Title: Apolipophorins (apolpp), Drosophila melanogaster

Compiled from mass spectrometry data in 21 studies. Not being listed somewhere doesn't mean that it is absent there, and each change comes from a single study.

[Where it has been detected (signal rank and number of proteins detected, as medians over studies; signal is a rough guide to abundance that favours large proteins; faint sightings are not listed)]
- preblastoderm embryo extract	no. 9 of 2500 (1 study)
- head	no. 24 of 4600 (4 studies, 1 to 73)
- prepupa	no. 38 of 6900 (1 study)
- embryo	no. 22 of 1600 (1 study)
- trachea	no. 15 of 700 (1 study)
- testis	no. 52 of 5700 (1 study)
- whole body	no. 37 of 2500 (4 studies, 14 to 120)
- larva	no. 66 of 5100 (2 studies, 33 to 100)
- flight muscle	no. 57 of 2200 (1 study)
- midgut	no. 75 of 1400 (3 studies, 73 to 180)
- female reproductive tract	no. 220 of 1700 (1 study)
- male accessory gland	no. 300 of 1500 (1 study)

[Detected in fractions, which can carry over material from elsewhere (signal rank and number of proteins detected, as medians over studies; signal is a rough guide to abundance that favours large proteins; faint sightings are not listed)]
- brain, mitochondria	no. 91 of 2000 (1 study)
- embryo, nucleus	no. 400 of 3600 (1 study)

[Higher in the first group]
- indirect flight muscles of adult Drosophila melanogaster | salm knockdown vs wild type | 3.3x (n=2)

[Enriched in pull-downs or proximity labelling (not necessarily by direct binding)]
- NeutrAvidin pull-downs of biotinylated proteins from fat body of Drosophila melanogaster larvae 6 h after wing imaginal disc ablation | Golgi Mgat2-TurboID vs cytosolic V5-TurboID labeling | 11x (n=3)
- NeutrAvidin pull-downs of biotinylated proteins from fat body of Drosophila melanogaster larvae 6 h after wing imaginal disc ablation | ER BirA*G3-ER vs cytosolic V5-TurboID labeling | 11x (n=3)
- NeutrAvidin pull-downs of biotinylated proteins from fat body of Drosophila melanogaster larvae 6 h after wing imaginal disc ablation | Golgi Mgat2-TurboID vs lacZ without TurboID | 3.8x (n=3)
- NeutrAvidin pull-downs of biotinylated proteins from fat body of Drosophila melanogaster larvae 0 h after wing imaginal disc ablation | Golgi Mgat2-TurboID vs cytosolic V5-TurboID labeling | 17x (n=3); this study has 3 more such comparisons
- biotinylated proteins pulled down from larval hemolymph of Drosophila melanogaster expressing a biotin ligase in the fat body | Golgi Mgat2-TurboID vs lacZ control without TurboID | 7.6x (n=3)
- biotinylated proteins pulled down from larval hemolymph of Drosophila melanogaster expressing a biotin ligase in the fat body | Golgi Mgat2-TurboID vs cytosolic V5-TurboID | 15x (n=3)
- biotinylated proteins pulled down from larval hemolymph of Drosophila melanogaster expressing a biotin ligase in the fat body | ER BirA*G3-ER vs lacZ control without TurboID | 5.3x (n=3)